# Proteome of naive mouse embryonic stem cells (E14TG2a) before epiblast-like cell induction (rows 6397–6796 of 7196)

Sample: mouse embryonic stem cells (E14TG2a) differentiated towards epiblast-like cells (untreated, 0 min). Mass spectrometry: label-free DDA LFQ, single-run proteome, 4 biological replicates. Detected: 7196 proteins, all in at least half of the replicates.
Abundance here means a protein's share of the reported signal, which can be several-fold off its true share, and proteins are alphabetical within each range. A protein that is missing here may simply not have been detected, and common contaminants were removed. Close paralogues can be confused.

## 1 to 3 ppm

| gene name | accession | description |
| --- | --- | --- |
| 1110065P20Rik | B1ARW8 | Uncharacterized protein C1orf122 homolog |
| 1600014C10Rik | Q8WUR0 | Protein C19orf12 homolog |
| Abcd1 | P48410 | ATP-binding cassette sub-family D member 1 |
| Abhd1 | Q9QZC8 | Protein ABHD1 |
| Acot2 | Q9QYR9 | Acyl-coenzyme A thioesterase 2, mitochondrial |
| Actmap | J3QPC3 | Actin maturation protease |
| Adprm | Q99KS6 | Manganese-dependent ADP-ribose/CDP-alcohol diphosphatase |
| Afg1l | Q3V384 | AFG1-like ATPase |
| Agap1 | Q8BXK8 | Arf-GAP with GTPase, ANK repeat and PH domain-containing protein 1 |
| Agpat3 | Q9D517 | 1-acyl-sn-glycerol-3-phosphate acyltransferase gamma |
| Airim | Q499E6 | AFG2-interacting ribosome maturation factor |
| Amfr | Q9R049 | E3 ubiquitin-protein ligase AMFR |
| Anapc15 | P60007 | Anaphase-promoting complex subunit 15 |
| Anxa8 | O35640 | Annexin A8 |
| Ap4s1 | Q9WVL1 | AP-4 complex subunit sigma-1 |
| Ap5z1 | Q3U829 | AP-5 complex subunit zeta-1 |
| Aplp2 | Q06335 | Amyloid beta precursor like protein 2 |
| Arap2 | Q8BZ05 | Arf-GAP with Rho-GAP domain, ANK repeat and PH domain-containing protein 2 |
| Arhgap23 | Q69ZH9 | Rho GTPase-activating protein 23 |
| Arhgap39 | P59281 | Rho GTPase-activating protein 39 |
| Arhgef10 | Q8C033 | Rho guanine nucleotide exchange factor 10 |
| Arl6ip4 | Q9JM93 | ADP-ribosylation factor-like protein 6-interacting protein 4 |
| Asxl2 | Q8BZ32 | Putative Polycomb group protein ASXL2 |
| Atp6v0a2 | P15920 | V-type proton ATPase 116 kDa subunit a 2 |
| Atp9b | P98195 | Probable phospholipid-transporting ATPase IIB |
| Atraid | Q6PGD0 | All-trans retinoic acid-induced differentiation factor |
| Atxn1l | P0C7T6 | Ataxin-1-like |
| B4galt5 | Q9JMK0 | Beta-1,4-galactosyltransferase 5 |
| B4galt6 | Q9WVK5 | Beta-1,4-galactosyltransferase 6 |
| B9d2 | Q3UK10 | B9 domain-containing protein 2 |
| Baiap2l1 | Q9DBJ3 | BAR/IMD domain-containing adapter protein 2-like 1 |
| Bdp1 | Q571C7 | Transcription factor TFIIIB component B'' homolog |
| Bet1 | O35623 | BET1 homolog |
| Bicd1 | Q8BR07 | Protein bicaudal D homolog 1 |
| Bloc1s3 | Q5U5M8 | Biogenesis of lysosome-related organelles complex 1 subunit 3 |
| Bloc1s4 | Q8VED2 | Biogenesis of lysosome-related organelles complex 1 subunit 4 |
| Bmi1 | P25916 | Polycomb complex protein BMI-1 |
| Bola3 | Q8CEI1 | BolA-like protein 3 |
| Borcs7 | Q9CRC6 | BLOC-1-related complex subunit 7 |
| Cacna1a | P97445 | Voltage-dependent P/Q-type calcium channel subunit alpha-1A |
| Camkk1 | Q8VBY2 | Calcium/calmodulin-dependent protein kinase kinase 1 |
| Camkmt | Q3U2J5 | Calmodulin-lysine N-methyltransferase |
| Ccdc134 | Q8C7V8 | Coiled-coil domain-containing protein 134 |
| Ccdc141 | E9Q8Q6 | Coiled-coil domain-containing protein 141 |
| Ccdc174 | Q3U155 | Coiled-coil domain-containing protein 174 |
| Ccdc66 | Q6NS45 | Coiled-coil domain-containing protein 66 |
| Ccdc85a | Q5SP85 | Coiled-coil domain-containing protein 85A |
| Ccnf | P51944 | Cyclin-F |
| Cd47 | Q61735 | Leukocyte surface antigen CD47 |
| Cd68 | P31996 | Macrosialin |
| Cdc42ep5 | Q9Z0X0 | Cdc42 effector protein 5 |
| Cdh3 | P10287 | Cadherin-3 |
| Celsr1 | O35161 | Cadherin EGF LAG seven-pass G-type receptor 1 |
| Cemip2 | Q5FWI3 | Cell surface hyaluronidase |
| Cenpi | Q8K1K4 | Centromere protein I |
| Cenpn | Q9CZW2 | Centromere protein N |
| Cep44 | Q5HZK1 | Centrosomal protein of 44 kDa |
| Cep57l1 | Q8VDS7 | Centrosomal protein CEP57L1 |
| Cep78 | Q6IRU7 | Centrosomal protein of 78 kDa |
| Cfap97 | Q6ZPR1 | Cilia- and flagella-associated protein 97 |
| Chchd7 | Q8K2Q5 | Coiled-coil-helix-coiled-coil-helix domain-containing protein 7 |
| Chkb | O55229 | Choline/ethanolamine kinase |
| Cln5 | Q3UMW8 | Bis(monoacylglycero)phosphate synthase CLN5 |
| Cnnm4 | Q69ZF7 | Metal transporter CNNM4 |
| Cox10 | Q8CFY5 | Protoheme IX farnesyltransferase, mitochondrial |
| Cox11 | Q6P8I6 | Cytochrome c oxidase assembly protein COX11, mitochondrial |
| Cpt1c | Q8BGD5 | Palmitoyl thioesterase CPT1C |
| Cramp1 | Q6PG95 | Protein cramped-like |
| Csnk1e | Q9JMK2 | Casein kinase I isoform epsilon |
| Csnk1g2 | Q8BVP5 | Casein kinase I isoform gamma-2 |
| Ctbs | Q8R242 | Di-N-acetylchitobiase |
| Ctdnep1 | Q3TP92 | CTD nuclear envelope phosphatase 1 |
| Cxxc5 | Q91WA4 | CXXC-type zinc finger protein 5 |
| Cystm1 | Q8K353 | Cysteine-rich and transmembrane domain-containing protein 1 |
| D2hgdh | Q8CIM3 | D-2-hydroxyglutarate dehydrogenase, mitochondrial |
| Daam1 | Q8BPM0 | Disheveled-associated activator of morphogenesis 1 |
| Dbf4 | Q9QZ41 | Protein DBF4 homolog A |
| Dbn1 | Q9QXS6 | Drebrin |
| Dcaf11 | Q91VU6 | DDB1- and CUL4-associated factor 11 |
| Dcaf12 | Q8BGZ3 | DDB1- and CUL4-associated factor 12 |
| Dcaf15 | Q6PFH3 | DDB1- and CUL4-associated factor 15 |
| Dcaf5 | Q80T85 | DDB1- and CUL4-associated factor 5 |
| Dclre1b | Q8C7W7 | 5' exonuclease Apollo |
| Dclre1c | Q8K4J0 | Protein artemis |
| Ddb2 | Q99J79 | DNA damage-binding protein 2 |
| Dennd2a | Q8C4S8 | DENN domain-containing protein 2A |
| Desi1 | Q9CQT7 | Desumoylating isopeptidase 1 |
| Dhrs7 | Q9CXR1 | Dehydrogenase/reductase SDR family member 7 |
| Dip2c | B2RQ71 | Dip2c protein |
| Dis3l | Q8C0S1 | DIS3-like exonuclease 1 |
| Dmrtc1c2 | Q9D410 | DMRT-like family C1c1 |
| Dnph1 | Q80VJ3 | 5-hydroxymethyl-dUMP N-hydrolase |
| Dpysl4 | O35098 | Dihydropyrimidinase-related protein 4 |
| Dync2i2 | Q5U4F6 | Cytoplasmic dynein 2 intermediate chain 2 |
| Egln1 | Q91YE3 | Egl nine homolog 1 |
| Enox1 | Q8BHR2 | Ecto-NOX disulfide-thiol exchanger 1 |
| Eola1 | Q9D1F3 | Protein EOLA1 |
| Epdr1 | Q99M71 | Mammalian ependymin-related protein 1 |
| Epop | Q7TNS8 | Elongin BC and Polycomb repressive complex 2-associated protein |
| Erbb2 | P70424 | Receptor tyrosine-protein kinase erbB-2 |
| Eurl | Q9D7G4 | Protein EURL homolog |
| F8a1 | Q00558 | 40-kDa huntingtin-associated protein |
| Fam185a | Q7TPD2 | Protein FAM185A |
| Fam3a | Q9D8T0 | Protein FAM3A |
| Fam53c | Q8BXQ8 | Protein FAM53C |
| Fam83b | Q0VBM2 | Protein FAM83B |
| Fam8a1 | Q3URQ4 | Family with sequence similarity 8, member A1 |
| Farp1 | F8VPU2 | FERM, ARHGEF and pleckstrin domain-containing protein 1 |
| Fastkd1 | Q6DI86 | FAST kinase domain-containing protein 1, mitochondrial |
| Fez2 | Q6TYB5 | Fasciculation and elongation protein zeta-2 |
| Fgfr1op2 | Q9CRA9 | FGFR1 oncogene partner 2 homolog |
| Fhip2b | Q80YR2 | FHF complex subunit HOOK-interacting protein 2B |
| Frmd6 | Q8C0V9 | FERM domain-containing protein 6 |
| Fzr1 | Q9R1K5 | Fizzy-related protein homolog |
| Galc | P54818 | Galactocerebrosidase |
| Gas2l3 | Q3UWW6 | GAS2-like protein 3 |
| Gbe1 | Q9D6Y9 | 1,4-alpha-glucan-branching enzyme |
| Ggact | Q923B0 | Gamma-glutamylaminecyclotransferase |
| Gid4 | Q9CPY6 | Glucose-induced degradation protein 4 homolog |
| Glcci1 | Q8K3I9 | Glucocorticoid-induced transcript 1 protein |
| Gnptg | Q6S5C2 | N-acetylglucosamine-1-phosphotransferase subunit gamma |
| Gorab | Q8BRM2 | RAB6-interacting golgin |
| Gpat2 | Q14DK4 | Glycerol-3-phosphate acyltransferase 2, mitochondrial |
| Gpn2 | Q8VEJ1 | GPN-loop GTPase 2 |
| Gpr108 | Q91WD0 | Protein GPR108 |
| Gramd1a | Q8VEF1 | Protein Aster-A |
| Gramd1b | Q80TI0 | Protein Aster-B |
| Gstm4 | Q8R5I6 | Glutathione S-transferase Mu 4 |
| Gzf1 | Q4VBD9 | GDNF-inducible zinc finger protein 1 |
| Hdac8 | Q8VH37 | Histone deacetylase 8 |
| Herpud2 | Q9JJC9 | Homocysteine-responsive endoplasmic reticulum-resident ubiquitin-like domain member 2 protein |
| Hes1 | P35428 | Transcription factor HES-1 |
| Hip1r | Q9JKY5 | Huntingtin-interacting protein 1-related protein |
| Hmgn3 | Q9DCB1 | High mobility group nucleosome-binding domain-containing protein 3 |
| Hps3 | Q91VB4 | BLOC-2 complex member HPS3 |
| Hs6st1 | Q9QYK5 | Heparan-sulfate 6-O-sulfotransferase 1 |
| Hvcn1 | Q3U2S8 | Voltage-gated hydrogen channel 1 |
| Iap | P03975 | IgE-binding protein |
| Ica1 | P97411 | Islet cell autoantigen 1 |
| Ift74 | Q8BKE9 | Intraflagellar transport protein 74 homolog |
| Ift81 | O35594 | Intraflagellar transport protein 81 homolog |
| Igdcc4 | Q9EQS9 | Immunoglobulin superfamily DCC subclass member 4 |
| Igsf3 | Q6ZQA6 | Immunoglobulin superfamily member 3 |
| Ikzf5 | Q8BU00 | Zinc finger protein Pegasus |
| Ilvbl | Q8BU33 | 2-hydroxyacyl-CoA lyase 2 |
| Ip6k1 | Q6PD10 | Inositol hexakisphosphate kinase 1 |
| Itfg2 | Q91WI7 | KICSTOR complex protein ITFG2 |
| Itm2b | O89051 | Integral membrane protein 2B |
| Itprid2 | Q922B9 | Protein ITPRID2 |
| Kat2a | Q9JHD2 | Histone acetyltransferase KAT2A |
| Kat6a | Q8BZ21 | Histone acetyltransferase KAT6A |
| Kctd1 | E9Q6T9 | Potassium channel tetramerisation domain containing 1 |
| Kctd15 | Q8K0E1 | BTB/POZ domain-containing protein KCTD15 |
| Kdm8 | Q9CXT6 | Bifunctional peptidase and arginyl-hydroxylase JMJD5 |
| Kiaa0319l | Q8K135 | Dyslexia-associated protein KIAA0319-like protein |
| Kiaa1328 | Q6NZK5 | Protein hinderin |
| Kif3a | P28741 | Kinesin-like protein KIF3A |
| Kif7 | B7ZNG0 | Kinesin-like protein KIF7 |
| Kirrel1 | Q80W68 | Kin of IRRE-like protein 1 |
| Klf2 | Q60843 | Krueppel-like factor 2 |
| Klhdc10 | Q6PAR0 | Kelch domain-containing protein 10 |
| Klhdc2 | Q4G5Y1 | Kelch domain-containing protein 2 |
| Klhdc3 | Q8VEM9 | Kelch domain-containing protein 3 |
| Klhl24 | Q8BRG6 | Kelch-like protein 24 |
| Kndc1 | Q0KK55 | Kinase non-catalytic C-lobe domain-containing protein 1 |
| Kptn | Q8VCX6 | KICSTOR complex protein kaptin |
| Lad1 | P57016 | Ladinin-1 |
| Lama1 | P19137 | Laminin subunit alpha-1 |
| Lcorl | Q3U285 | Ligand-dependent nuclear receptor corepressor-like protein |
| Ldhc | P00342 | L-lactate dehydrogenase C chain |
| Lipt1 | Q8VCM4 | Lipoyl amidotransferase LIPT1, mitochondrial |
| Lmbrd1 | Q8K0B2 | Lysosomal cobalamin transport escort protein LMBD1 |
| Lrp2 | A2ARV4 | Low-density lipoprotein receptor-related protein 2 |
| Lrrc8d | Q8BGR2 | Volume-regulated anion channel subunit LRRC8D |
| Lrrcc1 | Q69ZB0 | Leucine-rich repeat and coiled-coil domain-containing protein 1 |
| Lzts2 | Q91YU6 | Leucine zipper putative tumor suppressor 2 |
| Mageh1 | Q9NWG9 | Melanoma-associated antigen H1 |
| Malsu1 | Q9CWV0 | Mitochondrial assembly of ribosomal large subunit protein 1 |
| Mapk6 | Q61532 | Mitogen-activated protein kinase 6 |
| Mcm9 | Q2KHI9 | DNA helicase MCM9 |
| Mcrip2 | Q9CQB2 | MAPK regulated corepressor interacting protein 2 |
| Mdk | P12025 | Midkine |
| Mettl17 | Q3U2U7 | Ribosome assembly protein METTL17, mitochondrial |
| Mex3d | Q3UE17 | RNA-binding protein MEX3D |
| Mgarp | Q8VI64 | Protein MGARP |
| Mgrn1 | Q9D074 | E3 ubiquitin-protein ligase MGRN1 |
| Mpc2 | Q9D023 | Mitochondrial pyruvate carrier 2 |
| Mplkip | Q9D011 | M-phase-specific PLK1-interacting protein |
| Mpped2 | Q9CZJ0 | Metallophosphoesterase MPPED2 |
| Mpzl1 | Q3TEW6 | Myelin protein zero-like protein 1 |
| Mrnip | Q9D1F5 | MRN complex-interacting protein |
| Mrpl35 | Q9CQL6 | Large ribosomal subunit protein bL35m |
| Msantd3 | Q9CR78 | Myb/SANT-like DNA-binding domain-containing protein 3 |
| Msl1 | Q6PDM1 | Male-specific lethal 1 homolog |
| Mtmr10 | Q7TPM9 | Myotubularin-related protein 10 |
| Mto1 | Q923Z3 | 5-taurinomethyluridine-[tRNA] synthase subunit MTO1, mitochondrial |
| Mtrfr | Q80VP5 | Mitochondrial translation release factor in rescue |
| Mus81 | Q91ZJ0 | Structure-specific endonuclease subunit MUS81 |
| Mutyh | Q99P21 | Adenine DNA glycosylase |
| Myd88 | P22366 | Myeloid differentiation primary response protein MyD88 |
| N4bp2l2 | Q8JZS6 | NEDD4-binding protein 2-like 2 |
| Neurl4 | Q5NCX5 | Neuralized-like protein 4 |
| Ngfr | Q9Z0W1 | Tumor necrosis factor receptor superfamily member 16 |
| Ngly1 | Q9JI78 | Peptide-N(4)-(N-acetyl-beta-glucosaminyl)asparagine amidase |
| Nr3c1 | P06537 | Glucocorticoid receptor |
| Nudt11/Nudt10 | P0C028 | Diphosphoinositol polyphosphate phosphohydrolase 3-beta |
| Nudt17 | Q9CWD3 | m7GpppN-mRNA hydrolase NUDT17 |
| Ofd1 | Q80Z25 | Centriole and centriolar satellite protein OFD1 |
| Ooep | Q9CWE6 | Oocyte-expressed protein homolog |
| Oxsm | Q9D404 | 3-oxoacyl-[acyl-carrier-protein] synthase, mitochondrial |
| Pcdhgc3 | Q91XX1 | Protocadherin gamma-C3 |
| PcgF3 | Q8BTQ0 | Polycomb group RING finger protein 3 |
| Pde4d | Q01063 | 3',5'-cyclic-AMP phosphodiesterase 4D |
| Pdss2 | Q33DR3 | All trans-polyprenyl-diphosphate synthase PDSS2 |
| Pex26 | Q8BGI5 | Peroxisome assembly protein 26 |
| Pex39 | Q9D727 | Peroxisomal biogenesis factor 39 |
| Pias1 | O88907 | E3 SUMO-protein ligase PIAS1 |
| Pigo | Q9JJI6 | GPI ethanolamine phosphate transferase 3, catalytic subunit |
| Plekho2 | Q8K124 | Pleckstrin homology domain-containing family O member 2 |
| Pltp | P55065 | Phospholipid transfer protein |
| Pomgnt1 | Q91X88 | Protein O-linked-mannose beta-1,2-N-acetylglucosaminyltransferase 1 |
| Ppcdc | Q8BZB2 | Phosphopantothenoylcysteine decarboxylase |
| Pphln1-ps1 | Q9CZ70 | Periphilin-1 C-terminal domain-containing protein |
| Ppm1d | Q9QZ67 | Protein phosphatase 1D |
| Pptc7 | Q6NVE9 | Protein phosphatase PTC7 homolog |
| Pramel13 | Q9D2F1 | PRAME like 13 |
| Pramel40 | L7N456 | PRAME like 40 |
| Prex2 | Q3LAC4 | Phosphatidylinositol 3,4,5-trisphosphate-dependent Rac exchanger 2 protein |
| Ptgis | O35074 | Prostacyclin synthase |
| Ptpra | P18052 | Receptor-type tyrosine-protein phosphatase alpha |
| Pyroxd1 | Q3TMV7 | Pyridine nucleotide-disulfide oxidoreductase domain-containing protein 1 |
| Q80X32 | Q80X32 | UPF0461 protein C5orf24 homolog |
| Q9D9H8 | Q9D9H8 | Mitochondrial protein C2orf69 homolog |
| Rab3a | P63011 | Ras-related protein Rab-3A |
| Rad54b | Q6PFE3 | DNA repair and recombination protein RAD54B |
| Rad9a | Q9Z0F6 | Cell cycle checkpoint control protein RAD9A |
| Raet1a/Raet1b | O08602 | Retinoic acid early-inducible protein 1-alpha |
| Ralgapa2 | A3KGS3 | Ral GTPase-activating protein subunit alpha-2 |
| Rap2a | Q80ZJ1 | Ras-related protein Rap-2a |
| Rarg | P18911 | Retinoic acid receptor gamma |
| Rasal2 | E9PW37 | RAS protein activator like 2 |
| Rasgrp2 | Q9QUG9 | RAS guanyl-releasing protein 2 |
| Rce1 | P57791 | CAAX prenyl protease 2 |
| Reep3 | Q99KK1 | Receptor expression-enhancing protein 3 |
| Rell1 | Q8K2J7 | RELT-like protein 1 |
| Ripk2 | P58801 | Receptor-interacting serine/threonine-protein kinase 2 |
| Rmi2 | Q3UPE3 | RecQ-mediated genome instability protein 2 |
| Rnf149 | Q3U2C5 | E3 ubiquitin-protein ligase RNF149 |
| Rnf168 | Q80XJ2 | E3 ubiquitin-protein ligase RNF168 |
| Rnf41 | Q8BH75 | E3 ubiquitin-protein ligase NRDP1 |
| Rps6kb2 | Q9Z1M4 | Ribosomal protein S6 kinase beta-2 |
| Rsl24d1 | Q99L28 | Probable ribosome biogenesis protein RLP24 |
| Rtkn2 | Q14B46 | Rhotekin-2 |
| Rxrb | P28704 | Retinoic acid receptor RXR-beta |
| Samtor | Q8BXK4 | S-adenosylmethionine sensor upstream of mTORC1 |
| Sash1 | P59808 | SAM and SH3 domain-containing protein 1 |
| Scamp5 | Q9JKD3 | Secretory carrier-associated membrane protein 5 |
| Scnm1 | Q8K136 | Sodium channel modifier 1 |
| Sesn1 | P58006 | Sestrin-1 |
| She | Q8BSD5 | SH2 domain-containing adapter protein E |
| Siah1b/Siah1a | Q06985 | E3 ubiquitin-protein ligase SIAH1B |
| Slc25a25 | A2ASZ8 | Mitochondrial adenyl nucleotide antiporter SLC25A25 |
| Slc25a30 | Q9CR58 | Kidney mitochondrial carrier protein 1 |
| Slc25a40 | Q8BGP6 | Mitochondrial glutathione transporter SLC25A40 |
| Slc35e1 | Q8CD26 | Solute carrier family 35 member E1 |
| Slc5a6 | Q5U4D8 | Sodium-dependent multivitamin transporter |
| Smarca1 | Q6PGB8 | SWI/SNF-related matrix-associated actin-dependent regulator of chromatin subfamily A member 1 |
| Smarcd3 | Q6P9Z1 | SWI/SNF-related matrix-associated actin-dependent regulator of chromatin subfamily D member 3 |
| Smpdl3b | P58242 | Acid sphingomyelinase-like phosphodiesterase 3b |
| Smurf2 | A2A5Z6 | E3 ubiquitin-protein ligase SMURF2 |
| Spidr | Q8BGX7 | DNA repair-scaffolding protein |
| Sppl3 | Q9CUS9 | Signal peptide peptidase-like 3 |
| Srgap3 | Q812A2 | SLIT-ROBO Rho GTPase-activating protein 3 |
| St8sia6 | Q8K4T1 | Alpha-2,8-sialyltransferase 8F |
| Stard7 | Q8R1R3 | StAR-related lipid transfer protein 7, mitochondrial |
| Stau2 | Q8CJ67 | Double-stranded RNA-binding protein Staufen homolog 2 |
| Stk17b | Q8BG48 | Serine/threonine-protein kinase 17B |
| Stk35 | Q80ZW0 | Serine/threonine-protein kinase 35 |
| Stxbp6 | Q8R3T5 | Syntaxin-binding protein 6 |
| Sumf1 | Q8R0F3 | Formylglycine-generating enzyme |
| Supt20h | Q7TT00 | Transcription factor SPT20 homolog |
| Tab2 | Q99K90 | TGF-beta-activated kinase 1 and MAP3K7-binding protein 2 |
| Taf11 | Q99JX1 | Transcription initiation factor TFIID subunit 11 |
| Taf4b | G5E8Z2 | Transcription initiation factor TFIID subunit 4B |
| Talpid3 | E9PV87 | Protein TALPID3 |
| Tanc2 | A2A690 | Protein TANC2 |
| Tatdn3 | Q3U1C6 | Putative deoxyribonuclease TATDN3 |
| Tbc1d22b | Q80VE5 | TBC1 domain family, member 22B |
| Tcf7l1 | Q9Z1J1 | Transcription factor 7-like 1 |
| Tfdp2 | Q64163 | Transcription factor Dp-2 |
| Tgfbr1 | Q64729 | TGF-beta receptor type-1 |
| Them6 | Q80ZW2 | Protein THEM6 |
| Timm8a2 | Q4FZG7 | Putative mitochondrial import inner membrane translocase subunit Tim8 A-B |
| Tmeff1 | Q6PFE7 | Tomoregulin-1 |
| Tmem168 | Q91VX9 | Transmembrane protein 168 |
| Tmem185b/Tmem185a | Q8R3R5 | Transmembrane protein 185B |
| Tmem39a | Q9CYC3 | Transmembrane protein 39A |
| Tnrc6c | B7ZC94 | Trinucleotide repeat-containing gene 6C protein |
| Tns2 | Q8CGB6 | Tensin-2 |
| Tprn | A2AI08 | Taperin |
| Tpst1 | O70281 | Protein-tyrosine sulfotransferase 1 |
| Traf2 | P39429 | TNF receptor-associated factor 2 |
| Traf7 | Q922B6 | E3 ubiquitin-protein ligase TRAF7 |
| Traip | Q8VIG6 | E3 ubiquitin-protein ligase TRAIP |
| Trappc9 | Q3U0M1 | Trafficking protein particle complex subunit 9 |
| Trex1 | Q91XB0 | Three-prime repair exonuclease 1 |
| Trim11 | Q99PQ2 | E3 ubiquitin-protein ligase TRIM11 |
| Trim13 | Q9CYB0 | E3 ubiquitin-protein ligase TRIM13 |
| Tro | Q6DIC6 | Melanoma-associated antigen D1 |
| Trpc4ap | Q9JLV2 | Short transient receptor potential channel 4-associated protein |
| Trpm4 | Q7TN37 | Transient receptor potential cation channel subfamily M member 4 |
| Ttl | P38585 | Tubulin--tyrosine ligase |
| Ubxn2a | Q99KJ0 | UBX domain-containing protein 2A |
| Uros | P51163 | Uroporphyrinogen-III synthase |
| Usb1 | Q91W78 | U6 snRNA phosphodiesterase 1 |
| Usp17lb | E9Q9U0 | Ubiquitin carboxyl-terminal hydrolase 17-like protein B |
| Usp42 | B2RQC2 | Ubiquitin carboxyl-terminal hydrolase 42 |
| Vamp2 | P63044 | Vesicle-associated membrane protein 2 |
| Vmp1 | Q99KU0 | Vacuole membrane protein 1 |
| Vps37b | Q8R0J7 | Vacuolar protein sorting-associated protein 37B |
| Wars2 | Q9CYK1 | Tryptophan--tRNA ligase, mitochondrial |
| Wdfy3 | Q6VNB8 | WD repeat and FYVE domain-containing protein 3 |
| Wdr35 | Q8BND3 | WD repeat-containing protein 35 |
| Wdr41 | Q3UDP0 | WD repeat-containing protein 41 |
| Wnk3 | Q80XP9 | Serine/threonine-protein kinase WNK3 |
| Xpa | Q64267 | DNA repair protein complementing XP-A cells homolog |
| Xpc | P51612 | DNA repair protein complementing XP-C cells homolog |
| Zbtb1 | Q91VL9 | Zinc finger and BTB domain-containing protein 1 |
| Zbtb17 | Q60821 | Zinc finger and BTB domain-containing protein 17 |
| Zc3h7a | E9PWW6 | Zinc finger CCCH type containing 7 A |
| Zcchc17 | Q9ESX4 | Zinc finger CCHC domain-containing protein 17 |
| Zcchc4 | Q8BKW4 | rRNA N(6)-adenosine-methyltransferase ZCCHC4 |
| Zcchc7 | B1AX39 | Zinc finger CCHC domain-containing protein 7 |
| Zdhhc12 | Q8VC90 | Palmitoyltransferase ZDHHC12 |
| Zdhhc6 | Q9CPV7 | Palmitoyltransferase ZDHHC6 |
| Zfp26 | P10076 | Zinc finger protein 26 |
| Zfp42 | P22227 | Zinc finger protein 42 |
| Zfp433 | F7AFE4 | Zinc finger protein 433 |
| Zfp54 | E9PW05 | Zinc finger protein 54 |
| Zfp781a | Q8BII3 | Zinc finger protein 781A |
| Zfp799 | J3QMI2 | Zinc finger protein 799 |
| Zfp825 | K7N5X2 | Zinc finger protein 825 |
| Zfp951 | F8VPV1 | Zinc finger protein 951 |
| Zkscan3 | Q91VW9 | Zinc finger protein with KRAB and SCAN domains 3 |
| Zkscan8 | Q8BSL0 | Zinc finger protein with KRAB and SCAN domains 8 |
| Zmiz1 | Q6P1E1 | Zinc finger MIZ domain-containing protein 1 |
| Zmynd11 | Q8R5C8 | Zinc finger MYND domain-containing protein 11 |
| Znf423 | Q80TS5 | Zinc finger protein 423 |
| Znf592 | Q8BHZ4 | Zinc finger protein 592 |
| Znf704 | Q9ERQ3 | Zinc finger protein 704 |

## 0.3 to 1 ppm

| gene | accession | protein |
| --- | --- | --- |
| Abcg4 | Q91WA9 | ATP-binding cassette subfamily G member 4 |
| Akt1s1 | Q9D1F4 | Proline-rich AKT1 substrate 1 |
| Ap4b1 | Q9WV76 | AP-4 complex subunit beta-1 |
| Arhgdib | Q61599 | Rho GDP-dissociation inhibitor 2 |
| Asb3 | Q9WV72 | Ankyrin repeat and SOCS box protein 3 |
| Bcar1 | Q61140 | Breast cancer anti-estrogen resistance protein 1 |
| Bst2 | Q8R2Q8 | Bone marrow stromal antigen 2 |
| Cgn | P59242 | Cingulin |
| Ddx43 | D3Z6P9 | RNA helicase |
| Dph3 | Q8K0W9 | Diphthamide biosynthesis protein 3 |
| Eif1b | Q9CXU9 | Eukaryotic translation initiation factor 1b |
| Epb41l4a | P52963 | Band 4.1-like protein 4A |
| Fthl17e | Q99MX2 | Ferritin heavy polypeptide-like 17E |
| Gbp3 | Q61107 | Guanylate-binding protein 3 |
| Glt8d1 | Q6NSU3 | Glycosyltransferase 8 domain-containing protein 1 |
| Gpr180 | Q8BPS4 | Integral membrane protein GPR180 |
| Gsdmd | Q9D8T2 | Gasdermin-D |
| Irak4 | Q8R4K2 | Interleukin-1 receptor-associated kinase 4 |
| Kazn | Q69ZS8 | Kazrin |
| Kif18a | Q91WD7 | Kinesin-like protein KIF18A |
| Klhl8 | P59280 | Kelch-like protein 8 |
| Lsr | Q99KG5 | Lipolysis-stimulated lipoprotein receptor |
| Mad2l2 | Q9D752 | Mitotic spindle assembly checkpoint protein MAD2B |
| Maneal | Q6P1J0 | Glycoprotein endo-alpha-1,2-mannosidase-like protein |
| Nptx2 | O70340 | Neuronal pentraxin-2 |
| Ormdl3 | Q9CPZ6 | ORM1-like protein 3 |
| Pdpr | Q7TSQ8 | Pyruvate dehydrogenase phosphatase regulatory subunit, mitochondrial |
| Plekhh2 | Q8C115 | Pleckstrin homology domain-containing family H member 2 |
| Pygo2 | Q80V76 | Pygopus 2 |
| Rapgef2 | Q8CHG7 | Rap guanine nucleotide exchange factor 2 |
| Rc3h2 | P0C090 | Roquin-2 |
| Rdh14 | Q9ERI6 | Retinol dehydrogenase 14 |
| Rhob | P62746 | Rho-related GTP-binding protein RhoB |
| S100a10 | P08207 | Protein S100-A10 |
| Sdc4 | O35988 | Syndecan-4 |
| Setd7 | Q8VHL1 | Histone-lysine N-methyltransferase SETD7 |
| Slc30a6 | Q8BJM5 | Zinc transporter 6 |
| Slc43a1 | Q8BSM7 | Large neutral amino acids transporter small subunit 3 |
| Stard3nl | Q9DCI3 | STARD3 N-terminal-like protein |
| Stk10 | O55098 | Serine/threonine-protein kinase 10 |
| Tpm2 | P58774 | Tropomyosin beta chain |
| Traf3ip3 | Q8C0G2 | TRAF3-interacting JNK-activating modulator |
| Ugcg | O88693 | Ceramide glucosyltransferase |
| Upf3a | Q3ULJ3 | UPF3 regulator of nonsense transcripts homolog A (Yeast) |
| Urah | Q9CRB3 | 5-hydroxyisourate hydrolase |
| Usf3 | B2RUQ2 | Gene model 608, (NCBI) |
| Usp11 | Q99K46 | Ubiquitin carboxyl-terminal hydrolase 11 |
| Vps13b | Q80TY5 | Intermembrane lipid transfer protein VPS13B |
| Wdr45 | Q91VM3 | WD repeat domain phosphoinositide-interacting protein 4 |
| Zfp961 | E9Q4R5 | Zinc finger protein 961 |